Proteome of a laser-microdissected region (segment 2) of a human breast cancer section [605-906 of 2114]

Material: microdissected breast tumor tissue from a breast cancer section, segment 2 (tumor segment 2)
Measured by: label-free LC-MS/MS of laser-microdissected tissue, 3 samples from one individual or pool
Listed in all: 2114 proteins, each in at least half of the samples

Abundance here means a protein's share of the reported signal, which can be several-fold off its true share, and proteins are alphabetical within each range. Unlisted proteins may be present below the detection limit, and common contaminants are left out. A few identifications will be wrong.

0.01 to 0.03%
AARS1 [P49588]
ACAT1 [P24752]
ACLY [P53396]
ACP1 [P24666]
ACSF2 [Q96CM8]
ACTR1A [P61163]
ADH5 [P11766]
AHCYL1/AHCYL2 [O43865]
AHSA1 [O95433]
AIMP2 [Q13155]
AK2 [P54819]
AKR7A2 [O43488]
ALAD [P13716]
ALCAM [Q13740]
ALDH2 [P05091]
ALDH7A1 [P49419]
ANXA11 [P50995]
AP2A1 [O95782]
AP2M1 [Q96CW1]
APOA4 [P06727]
APOH [P02749]
APRT [P07741]
ARFIP1 [P53367]
ARG1 [P05089]
ARHGDIA [P52565]
ARPC3 [O15145]
ASS1 [P00966]
ATP13A1 [Q9HD20]
ATP5PB [P24539]
ATP6V1B2 [P21281]
ATP6V1E1 [P36543]
B2M [P61769]
BLMH [Q13867]
BPNT1 [O95861]
BUB3 [O43684]
C1QBP [Q07021]
C4BPA [P04003]
CA12 [O43570]
CACYBP [Q9HB71]
CALD1 [Q05682]
CALU [O43852]
CAPRIN1 [Q14444]
CAPZA2 [P47755]
CAST [P20810]
CD59 [P13987]
CD74 [P04233]
CDC37 [Q16543]
CDC42 [P60953]
CGN [Q9P2M7]
CHMP4A [Q9BY43]
CLIC4 [Q9Y696]
CMPK2 [Q5EBM0]
CNPY2 [Q9Y2B0]
COMP [P49747]
COMT [P21964]
COPE [O14579]
COPZ1 [P61923]
COX4I1 [P13073]
COX5A [P20674]
CPNE1 [Q99829]
CRAT [P43155]
CRIP2 [P52943]
CSE1L [P55060]
CSRP1 [P21291]
CTNNB1 [P35222]
DBI [P07108]
DCTN1 [Q14203]
DCTN2 [Q13561]
DDX5 [P17844]
DDX60 [Q8IY21]
DEFA3/DEFA1 [P59666]
DLD [P09622]
DNM2 [P50570]
DNPH1 [O43598]
DPYSL2 [Q16555]
DYNLL1/DYNLL2 [P63167]
ECH1 [Q13011]
ECI1 [P42126]
EFEMP1 [Q12805]
EFTUD2 [Q15029]
EHD4 [Q9H223]
EIF2S2 [P20042]
EIF3C/EIF3CL [Q99613]
EIF3E [P60228]
EIF3F [O00303]
EIF4A2 [Q14240]
EIF4A3 [P38919]
EIF4G1 [Q04637]
EIF6 [P56537]
ELAVL1 [Q15717]
ELOC [Q15369]
EML2 [O95834]
EPHX1 [P07099]
EPHX2 [P34913]
ERH [P84090]
ERP44 [Q9BS26]
ETF1 [P62495]
EVL [Q9UI08]
FABP5 [Q01469]
FAHD1 [Q6P587]
FAM162A [Q96A26]
FARSA [Q9Y285]
FARSB [Q9NSD9]
FBLN1 [P23142]
FKBP3 [Q00688]
FUBP1 [Q96AE4]
G6PD [P11413]
GALK1 [P51570]
GALNT6 [Q8NCL4]
GBP2 [P32456]
GGCT [O75223]
GLO1 [Q04760]
GLOD4 [Q9HC38]
GLUL [P15104]
GMPR2 [Q9P2T1]
GNPDA1/GNPDA2 [P46926]
GPD1L [Q8N335]
GPX1 [P07203]
GSDMD [P57764]
GSPT1/GSPT2 [P15170]
H1-0 [P07305]
H1-10 [Q92522]
H1-5 [P16401]
HADH [Q16836]
HARS1 [P12081]
HBD [P02042]
HEBP1 [Q9NRV9]
HLA-B [P01889]
HLA-DRA [P01903]
HMGB2 [P26583]
HNRNPDL [O14979]
HNRNPH3 [P31942]
HNRNPUL1 [Q9BUJ2]
HP1BP3 [Q5SSJ5]
HSDL2 [Q6YN16]
IFI44L [Q53G44]
IFIT2 [P09913]
IMPDH2 [P12268]
ITGB1 [P05556]
IVD [P26440]
KCTD12 [Q96CX2]
KIF13B [Q9NQT8]
KNG1 [P01042]
LARS1 [Q9P2J5]
LASP1 [Q14847]
LGALS3 [P17931]
LIMA1 [Q9UHB6]
LMAN1 [P49257]
LRPPRC [P42704]
LUC7L2/FMC1 [Q9Y383]
LYZ [P61626]
MAPK1 [P28482]
MARCKS [P29966]
MAT2A [P31153]
METAP2 [P50579]
MT-CO2 [P00403]
MYH10 [P35580]
MYO1C [O00159]
NACA [Q13765]
NAP1L1 [P55209]
NARS1 [O43776]
NQO1 [P15559]
NSF [P46459]
NSFL1C [Q9UNZ2]
NT5C3A [Q9H0P0]
NUCB1 [Q02818]
NUDC [Q9Y266]
NUTF2 [P61970]
OPLAH [O14841]
PAK2/PAK3 [Q13177]
PALLD [Q8WX93]
PAPSS2 [O95340]
PCK2 [Q16822]
PCMT1 [P22061]
PCNA [P12004]
PGM1 [P36871]
PGM2 [Q96G03]
PGRMC2 [O15173]
PKP1 [Q13835]
PLS3 [P13797]
POR [P16435]
PPP2CA [P67775]
PPP2R2A [P63151]
PRDX4 [Q13162]
PRKAR2A [P13861]
PRMT1 [Q99873]
PRPF19 [Q9UMS4]
PRPF8 [Q6P2Q9]
PSMA4 [P25789]
PSMB10 [P40306]
PSMB3 [P49720]
PSMB4 [P28070]
PSMB9 [P28065]
PSMC2 [P35998]
PSMC4 [P43686]
PSMD12 [O00232]
PSMD13 [Q9UNM6]
PSMD4 [P55036]
PTPA [Q15257]
PTPN1 [P18031]
PUF60 [Q9UHX1]
RAB14 [P61106]
RAB1B [Q9H0U4]
RAB5C [P51148]
RAC1/RAC3 [P63000]
RAD50 [Q92878]
RALY [Q9UKM9]
RAN [P62826]
RAP1B/RAP1BL [P61224]
RBM14 [Q96PK6]
RBM3 [P98179]
RCC1 [P18754]
RCN1 [Q15293]
RPL13A [P40429]
RPL19 [P84098]
RPL21 [P46778]
RPL26L1/RPL26 [Q9UNX3]
RPL28 [P46779]
RPL30 [P62888]
RPL31 [P62899]
RPL32 [P62910]
RPL35A [P18077]
RPL36 [Q9Y3U8]
RPL38 [P63173]
RPS10/RPS10P5 [P46783]
RPS24 [P62847]
RPS26/RPS26P11 [P62854]
RPS27 [P42677]
RPTOR [Q8N122]
S100A10 [P60903]
S100A14 [Q9HCY8]
S100A16 [Q96FQ6]
S100P [P25815]
SARS1 [P49591]
SCARB2 [Q14108]
SCCPDH [Q8NBX0]
SCRN1 [Q12765]
SDHA [P31040]
SEC13 [P55735]
SEC24C [P53992]
SEPTIN9 [Q9UHD8]
SERBP1 [Q8NC51]
SERPINB6 [P35237]
SERPINC1 [P01008]
SERPING1 [P05155]
SF3A1 [Q15459]
SF3B1 [O75533]
SF3B2 [Q13435]
SFXN1 [Q9H9B4]
SKP1 [P63208]
SLC25A6 [P12236]
SMS [P52788]
SNRNP200 [O75643]
SNRNP70 [P08621]
SNRPD2 [P62316]
SNU13 [P55769]
SNX1 [Q13596]
SNX6 [Q9UNH7]
SOD1 [P00441]
SPR [P35270]
SRI [P30626]
SRP14 [P37108]
SRP68 [Q9UHB9]
SRP72 [O76094]
SRP9 [P49458]
SRSF2/SRSF8 [Q01130]
SRSF3 [P84103]
SRSF5 [Q13243]
SSBP1 [Q04837]
SSR4 [P51571]
STOM [P27105]
STRAP [Q9Y3F4]
SUCLG2 [Q96I99]
TAPBP [O15533]
TARS1 [P26639]
TKFC [Q3LXA3]
TM9SF2 [Q99805]
TMED2 [Q15363]
TMPO [P42167]
TNPO1 [Q92973]
TOP1 [P11387]
TPD52 [P55327]
TPD52L2 [O43399]
TPM2 [P07951]
TPR [P12270]
TPT1 [P13693]
TRAP1 [Q12931]
TRIM25 [Q14258]
TUBA1A/TUBA3D/TUBA3C [Q71U36]
TWF2 [Q6IBS0]
TXNDC17 [Q9BRA2]
UBA7 [P41226]
UBE2I [P63279]
UBE2K [P61086]
UBE2L6 [O14933]
UBE2M [P61081]
UGP2 [Q16851]
VAPB [O95292]
VAT1 [Q99536]
VPS35 [Q96QK1]
VTN [P04004]
XRN2 [Q9H0D6]